## IGHV3-33 Immunoglobulin heavy variable 3-33, Homo sapiens [P01772]

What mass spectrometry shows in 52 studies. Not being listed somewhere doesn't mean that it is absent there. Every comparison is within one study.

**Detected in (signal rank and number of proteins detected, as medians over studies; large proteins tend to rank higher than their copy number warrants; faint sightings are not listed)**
• tear fluid: no. 96 of 3000 (3 studies, 23 to 120)
• skull: no. 200 of 3300 (1 study)
• aqueous humor: no. 100 of 700 (3 studies, 67 to 260)
• drain fluid: no. 150 of 1500 (1 study)
• blood serum: no. 94 of 400 (9 studies, middle half 67 to 99)
• blood plasma: no. 96 of 380 (24 studies, middle half 64 to 120)
• synovial fluid: no. 130 of 490 (1 study)
• meninges: no. 370 of 3100 (1 study)
• nasal secretions: no. 260 of 1400 (1 study)
• sputum: no. 220 of 700 (2 studies, 120 to 320)
• blood plasma (Homo sapiens with Severe acute respiratory syndrome coronavirus 2): no. 180 of 290 (1 study)
• urine: no. 540 of 1700 (2 studies, 400 to 680)
• wound fluid: no. 450 of 750 (1 study)
• colon goblet cells: no. 2200 of 6800 (1 study)
• pancreatic stroma: no. 1300 of 2000 (1 study)
• ovarian tumor: no. 3200 of 7300 (1 study)
• liver: no. 3300 of 4900 (1 study)

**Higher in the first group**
• urine of adult people | CKD stage 3 vs healthy controls | 4.6× (n=6)
• urine of adult people | CKD stage 5 vs healthy controls | 6.7× (n=6)
• urine of adult people | CKD stage 5 vs CKD stage 1 | 2.7× (n=9)
• voided urine of symptomatic post-menopausal women | endometrial cancer vs symptomatic controls without cancer | 2× (n=49)

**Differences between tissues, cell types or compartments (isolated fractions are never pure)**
• Homo sapiens ascites | EV-rich SEC fraction vs bulk protein SEC fraction | 8.4× lower (n=12)